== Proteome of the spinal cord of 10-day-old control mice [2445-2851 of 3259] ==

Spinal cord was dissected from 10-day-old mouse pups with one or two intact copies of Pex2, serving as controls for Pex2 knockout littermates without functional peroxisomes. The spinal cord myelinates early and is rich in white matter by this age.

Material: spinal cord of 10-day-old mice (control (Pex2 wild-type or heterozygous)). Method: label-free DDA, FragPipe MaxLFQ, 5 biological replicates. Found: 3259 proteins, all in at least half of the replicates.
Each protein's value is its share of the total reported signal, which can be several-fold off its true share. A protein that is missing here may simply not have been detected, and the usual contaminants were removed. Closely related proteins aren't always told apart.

2445. Cpne3: 32 ppm
2446. Rab27b: 32 ppm, seen in 4 of 5
2447. Vti1b: 32 ppm
2448. Taok1: 32 ppm
2449. Ampd2: 32 ppm
2450. Mark1: 32 ppm
2451. Stat3: 32 ppm
2452. Fbxo22: 32 ppm
2453. Ranbp3: 31 ppm
2454. Cygb: 31 ppm
2455. Fut8: 31 ppm, seen in 4 of 5
2456. Mapk10: 31 ppm
2457. Ptcd3: 31 ppm, seen in 4 of 5
2458. Rcc2: 31 ppm
2459. Fsd1l: 31 ppm
2460. Trappc4: 31 ppm
2461. Ppm1f: 31 ppm
2462. Scrn3: 31 ppm
2463. Mrpl22: 31 ppm, seen in 4 of 5
2464. Tubg1: 31 ppm
2465. Erg28: 31 ppm
2466. Cpd: 31 ppm
2467. Rab3gap2: 31 ppm
2468. Mtfr1l: 31 ppm
2469. Dpp8: 31 ppm
2470. Ddc: 31 ppm
2471. Ccar1: 31 ppm, seen in 4 of 5
2472. Lima1: 31 ppm
2473. Slc7a1: 31 ppm, seen in 4 of 5
2474. Strn4: 31 ppm
2475. Wnk1: 31 ppm
2476. Dnajb4: 31 ppm
2477. Frmd8: 31 ppm, seen in 4 of 5
2478. Luc7l3: 31 ppm
2479. Wipf2: 31 ppm, seen in 4 of 5
2480. Sh3bgrl: 31 ppm, seen in 4 of 5
2481. Mrpl19: 31 ppm
2482. Sarm1: 31 ppm
2483. Mecr: 31 ppm
2484. Zfr: 31 ppm
2485. Spast: 31 ppm
2486. Cacna2d3: 30 ppm
2487. Itgav: 30 ppm
2488. Galc: 30 ppm, seen in 4 of 5
2489. Fahd1: 30 ppm, seen in 3 of 5
2490. Supt5h: 30 ppm
2491. Mybbp1a: 30 ppm
2492. Ttc1: 30 ppm
2493. Cacnb4: 30 ppm
2494. Chmp2b: 30 ppm
2495. Rps6ka1: 30 ppm
2496. Grpel1: 30 ppm
2497. Gab1: 30 ppm
2498. Serinc1: 30 ppm
2499. Shtn1: 30 ppm
2500. Eri3: 30 ppm, seen in 4 of 5
2501. Strbp: 30 ppm, seen in 3 of 5
2502. Cops7b: 30 ppm
2503. Iscu: 30 ppm, seen in 4 of 5
2504. Plekhb1: 30 ppm
2505. Endog: 30 ppm
2506. Specc1: 30 ppm
2507. Habp4: 30 ppm
2508. Mtss2: 30 ppm
2509. Sorbs1: 30 ppm
2510. Cfdp1: 30 ppm
2511. Slc14a1: 30 ppm, seen in 3 of 5
2512. Sdf2l1: 30 ppm
2513. Psmf1: 30 ppm, seen in 4 of 5
2514. Rapgef4: 29 ppm
2515. Sars2: 29 ppm
2516. Dhodh: 29 ppm
2517. Reep2: 29 ppm
2518. Ptpn9: 29 ppm
2519. H2-D1: 29 ppm
2520. Golga3: 29 ppm
2521. Nt5c2: 29 ppm
2522. Atp13a1: 29 ppm
2523. Znf326: 29 ppm
2524. Exoc7: 29 ppm
2525. Baiap2: 29 ppm
2526. Crym: 29 ppm
2527. Srrm1: 29 ppm
2528. Derl1: 29 ppm, seen in 3 of 5
2529. Ccdc88a: 29 ppm
2530. Slc25a23: 29 ppm
2531. Xpo7: 29 ppm
2532. Arfgef3: 29 ppm
2533. Chmp6: 29 ppm, seen in 3 of 5
2534. Frmd4a: 29 ppm
2535. Supt16h: 29 ppm
2536. Kif3a: 29 ppm
2537. Kbtbd11: 29 ppm
2538. Xpo5: 29 ppm
2539. Gmds: 29 ppm
2540. Cops8: 28 ppm
2541. Bag5: 28 ppm
2542. Setd3: 28 ppm, seen in 4 of 5
2543. Sgta: 28 ppm
2544. Hid1: 28 ppm, seen in 4 of 5
2545. Srsf9: 28 ppm, seen in 4 of 5
2546. Tmem63b: 28 ppm
2547. Gak: 28 ppm
2548. Ublcp1: 28 ppm
2549. Srrt: 28 ppm
2550. Clstn1: 28 ppm
2551. Gbe1: 28 ppm
2552. Stoml2: 28 ppm
2553. Wdr82: 28 ppm
2554. Plxnb2: 28 ppm
2555. Rundc3a: 28 ppm
2556. Arhgef12: 28 ppm
2557. Srsf10: 28 ppm, seen in 4 of 5
2558. Agpat5: 28 ppm
2559. Adgrg1: 28 ppm
2560. Taok2: 28 ppm
2561. Numa1: 28 ppm
2562. Exoc5: 28 ppm
2563. Armcx3: 28 ppm
2564. Pakap: 28 ppm
2565. Rabgap1: 28 ppm
2566. Trappc5: 28 ppm
2567. Polr2h: 28 ppm
2568. Itga6: 28 ppm
2569. Pcnp: 28 ppm
2570. Cracd: 28 ppm
2571. Fbll1: 28 ppm, seen in 4 of 5
2572. Cdc42ep1: 28 ppm, seen in 4 of 5
2573. Itfg1: 28 ppm
2574. Cbr3: 28 ppm
2575. Mrpl21: 28 ppm
2576. Rab30: 28 ppm
2577. Mrrf: 28 ppm
2578. Gstz1: 28 ppm
2579. Vwa8: 28 ppm
2580. Washc2: 28 ppm
2581. Mrpl27: 28 ppm
2582. Gripap1: 28 ppm
2583. Gga1: 28 ppm
2584. Cbs: 28 ppm
2585. Glrb: 28 ppm
2586. Vps51: 27 ppm
2587. Astn1: 27 ppm
2588. Bltp3b: 27 ppm, seen in 4 of 5
2589. Arpin: 27 ppm, seen in 4 of 5
2590. Psap: 27 ppm
2591. Tbrg4: 27 ppm, seen in 4 of 5
2592. Drg1: 27 ppm
2593. Cfh: 27 ppm, seen in 4 of 5
2594. Lyrm4: 27 ppm
2595. Usp11: 27 ppm
2596. Poglut1: 27 ppm
2597. Kifap3: 27 ppm
2598. Osbpl2: 27 ppm, seen in 4 of 5
2599. Sh3kbp1: 27 ppm
2600. Exoc2: 27 ppm
2601. Poldip2: 27 ppm
2602. Carmil1: 27 ppm
2603. Comtd1: 27 ppm, seen in 3 of 5
2604. Wdr48: 27 ppm
2605. Trappc9: 27 ppm
2606. Nudcd1: 27 ppm, seen in 4 of 5
2607. Ralb: 27 ppm
2608. Amer2: 27 ppm
2609. Pomgnt2: 27 ppm
2610. Srsf4: 27 ppm
2611. Slc35b2: 27 ppm
2612. Mrpl37: 27 ppm
2613. Aip: 27 ppm
2614. Gtpbp1: 27 ppm
2615. Wnk2: 27 ppm
2616. Mrpl38: 27 ppm, seen in 4 of 5
2617. Cc2d1a: 27 ppm
2618. Itm2b: 27 ppm, seen in 4 of 5
2619. Dhrs4: 27 ppm
2620. Gfm1: 27 ppm
2621. Sorl1: 27 ppm
2622. Abcf2: 27 ppm
2623. Prkaa1: 27 ppm
2624. Prex1: 27 ppm
2625. Mrpl24: 27 ppm, seen in 4 of 5
2626. Pck2: 27 ppm
2627. Ppp2r2d: 27 ppm
2628. Npl: 27 ppm
2629. Plcl1: 27 ppm, seen in 4 of 5
2630. Mospd2: 27 ppm
2631. Ap3s1: 27 ppm, seen in 4 of 5
2632. S100a13: 26 ppm
2633. Pin4: 26 ppm, seen in 3 of 5
2634. Hcn2: 26 ppm
2635. Btbd17: 26 ppm
2636. Nova2: 26 ppm
2637. Sec24a: 26 ppm
2638. Vps11: 26 ppm
2639. Syngap1: 26 ppm, seen in 4 of 5
2640. Crot: 26 ppm
2641. Gucy1b1: 26 ppm
2642. Ppp6r3: 26 ppm
2643. Vps52: 26 ppm
2644. Stau1: 26 ppm, seen in 4 of 5
2645. Tcerg1: 26 ppm
2646. Alpl: 26 ppm
2647. Pam16: 26 ppm, seen in 3 of 5
2648. Mast1: 26 ppm
2649. Golga2: 26 ppm
2650. Cdc42bpa: 26 ppm
2651. Cpne5: 26 ppm
2652. Rbm25: 26 ppm
2653. Ccdc25: 26 ppm
2654. Snx16: 26 ppm
2655. Nav1: 26 ppm
2656. Otud6b: 26 ppm
2657. Mindy1: 26 ppm
2658. Nup35: 26 ppm, seen in 4 of 5
2659. Rab11fip5: 26 ppm
2660. Ptpn23: 26 ppm
2661. Hnmt: 26 ppm
2662. Msi1: 26 ppm, seen in 4 of 5
2663. Nap1l5: 26 ppm
2664. Asap1: 26 ppm
2665. Brcc3: 26 ppm, seen in 4 of 5
2666. Cryzl2: 26 ppm, seen in 4 of 5
2667. Ube2z: 25 ppm
2668. Wdr6: 25 ppm
2669. Glyr1: 25 ppm
2670. Hm13: 25 ppm, seen in 3 of 5
2671. Msra: 25 ppm
2672. Gas7: 25 ppm
2673. Hmgcs2: 25 ppm
2674. Snap29: 25 ppm
2675. Mrpl39: 25 ppm, seen in 4 of 5
2676. Rpa1: 25 ppm
2677. Bag1: 25 ppm
2678. Tbl2: 25 ppm
2679. Parvb: 25 ppm
2680. Dusp15: 25 ppm, seen in 4 of 5
2681. Snx18: 25 ppm
2682. Nt5c3a: 25 ppm
2683. Ppig: 25 ppm
2684. Cox15: 25 ppm, seen in 4 of 5
2685. Mtmr7: 25 ppm
2686. Vps25: 25 ppm, seen in 4 of 5
2687. Gabra2: 25 ppm
2688. Pdpk1: 25 ppm
2689. Cttnbp2: 25 ppm
2690. Rasgrp2: 25 ppm
2691. Lnpep: 25 ppm
2692. Gpr17: 25 ppm, seen in 4 of 5
2693. Ccdc22: 25 ppm
2694. Slk: 25 ppm
2695. Cnot1: 25 ppm
2696. Mrps28: 25 ppm, seen in 4 of 5
2697. Dgke: 25 ppm
2698. Sec11c: 25 ppm, seen in 4 of 5
2699. Ago2: 25 ppm
2700. Plin3: 25 ppm
2701. Aspscr1: 25 ppm
2702. Trappc6b: 25 ppm, seen in 4 of 5
2703. Aktip: 25 ppm
2704. Nt5c3b: 25 ppm
2705. Plrg1: 25 ppm
2706. Slc39a10: 25 ppm
2707. Ppp1r12a: 25 ppm
2708. Exoc3: 25 ppm
2709. Magt1: 24 ppm
2710. Mrpl14: 24 ppm
2711. Fam171a2: 24 ppm
2712. Sec63: 24 ppm
2713. Sema7a: 24 ppm
2714. Tpmt: 24 ppm
2715. Mrpl58: 24 ppm
2716. Srp14: 24 ppm, seen in 4 of 5
2717. Dhrs7b: 24 ppm, seen in 4 of 5
2718. Ncbp1: 24 ppm
2719. Atl2: 24 ppm, seen in 4 of 5
2720. Igsf3: 24 ppm
2721. Gatad2b: 24 ppm
2722. Mia3: 24 ppm
2723. Txndc17: 24 ppm, seen in 3 of 5
2724. Rasgrf2: 24 ppm
2725. Naga: 24 ppm, seen in 4 of 5
2726. Lrrc8a: 24 ppm
2727. Camsap2: 24 ppm
2728. Zwint: 24 ppm
2729. Cep170b: 24 ppm
2730. Acsf3: 24 ppm, seen in 4 of 5
2731. Usp8: 24 ppm
2732. Nucks1: 24 ppm
2733. Spta1: 24 ppm
2734. Acap2: 24 ppm, seen in 3 of 5
2735. Bcam: 24 ppm
2736. Ubxn4: 24 ppm
2737. Eif2b1: 24 ppm
2738. Luzp1: 24 ppm
2739. Naa50: 24 ppm
2740. Mrps5: 24 ppm
2741. Bcs1l: 24 ppm, seen in 4 of 5
2742. Camsap3: 24 ppm
2743. Dhx30: 24 ppm
2744. Pdp1: 24 ppm
2745. Ppm1h: 24 ppm
2746. Adck1: 24 ppm, seen in 4 of 5
2747. Stxbp3: 24 ppm
2748. Ndufv3: 24 ppm
2749. Cdk16: 24 ppm
2750. Hbs1l: 24 ppm
2751. Appl2: 23 ppm
2752. Slc22a23: 23 ppm
2753. Itpr2: 23 ppm
2754. Actl6a: 23 ppm, seen in 4 of 5
2755. Ptgfrn: 23 ppm
2756. Spryd4: 23 ppm
2757. Atg9a: 23 ppm
2758. Ttc9b: 23 ppm
2759. Vps4b: 23 ppm, seen in 4 of 5
2760. Sh3gl3: 23 ppm
2761. Hmbs: 23 ppm, seen in 4 of 5
2762. Micu1: 23 ppm
2763. Myadm: 23 ppm
2764. As3mt: 23 ppm
2765. Ube4b: 23 ppm
2766. Kcnd2: 23 ppm, seen in 3 of 5
2767. Znf207: 23 ppm, seen in 3 of 5
2768. Fnbp1l: 23 ppm
2769. Nrp2: 23 ppm
2770. Them6: 23 ppm
2771. Ccdc124: 23 ppm
2772. Lgi2: 23 ppm
2773. Cdc42ep4: 23 ppm
2774. Dpy19l1: 23 ppm
2775. Golga7: 23 ppm, seen in 3 of 5
2776. Dad1: 23 ppm, seen in 3 of 5
2777. Pkp4: 22 ppm
2778. Cntn4: 22 ppm
2779. Ube3c: 22 ppm
2780. Ddx42: 22 ppm
2781. Ube4a: 22 ppm
2782. Abca2: 22 ppm
2783. Prkcq: 22 ppm, seen in 3 of 5
2784. Rrm1: 22 ppm
2785. Rgs10: 22 ppm
2786. Pdcd6: 22 ppm
2787. Gda: 22 ppm
2788. Tcf25: 22 ppm
2789. Dhrs7: 22 ppm, seen in 3 of 5
2790. Adcy9: 22 ppm, seen in 4 of 5
2791. Nherf2: 22 ppm
2792. Sorbs2: 22 ppm, seen in 4 of 5
2793. Sec23b: 22 ppm
2794. Efnb3: 22 ppm
2795. Pgam2: 22 ppm, seen in 4 of 5
2796. Trim46: 22 ppm
2797. Vps35l: 22 ppm
2798. Tomm22: 22 ppm, seen in 4 of 5
2799. Ubxn6: 22 ppm
2800. Pmvk: 22 ppm
2801. Arih1: 22 ppm
2802. Prmt8: 22 ppm, seen in 4 of 5
2803. Rftn1: 22 ppm
2804. Kcna2: 22 ppm, seen in 3 of 5
2805. Spag9: 22 ppm
2806. Glipr2: 22 ppm, seen in 4 of 5
2807. Kyat1: 22 ppm
2808. Mrps27: 22 ppm
2809. Cyb5a: 22 ppm
2810. Dnajc10: 22 ppm
2811. Birc6: 22 ppm
2812. Mrpl20: 22 ppm, seen in 3 of 5
2813. Ylpm1: 22 ppm, seen in 4 of 5
2814. Osbpl9: 22 ppm, seen in 4 of 5
2815. Vgf: 22 ppm
2816. Ptpn1: 22 ppm
2817. Arhgap44: 22 ppm
2818. Ubtf: 22 ppm
2819. Kndc1: 22 ppm
2820. Tapt1: 22 ppm
2821. Pip4k2c: 21 ppm, seen in 4 of 5
2822. Epb42: 21 ppm, seen in 3 of 5
2823. Cd82: 21 ppm, seen in 4 of 5
2824. Ccs: 21 ppm, seen in 3 of 5
2825. Mtx2: 21 ppm
2826. Usp24: 21 ppm
2827. Tia1: 21 ppm, seen in 3 of 5
2828. Shank1: 21 ppm
2829. Wdfy3: 21 ppm
2830. Trappc11: 21 ppm, seen in 4 of 5
2831. Smarca4: 21 ppm
2832. Cdk14: 21 ppm, seen in 3 of 5
2833. Lgmn: 21 ppm, seen in 4 of 5
2834. Stim1: 21 ppm
2835. Ndel1: 21 ppm
2836. Rab3gap1: 21 ppm
2837. Umps: 21 ppm
2838. Sephs1: 21 ppm, seen in 4 of 5
2839. Trappc2l: 21 ppm, seen in 3 of 5
2840. Mrps30: 21 ppm
2841. Ephx2: 21 ppm, seen in 4 of 5
2842. Gigyf2: 21 ppm
2843. Gprasp1: 21 ppm
2844. Hmgcr: 21 ppm
2845. Fmr1: 21 ppm
2846. Snx17: 21 ppm, seen in 4 of 5
2847. Ndufaf1: 21 ppm
2848. Seh1l: 21 ppm
2849. Plxnb3: 21 ppm
2850. Txndc15: 21 ppm
2851. Ccdc136: 21 ppm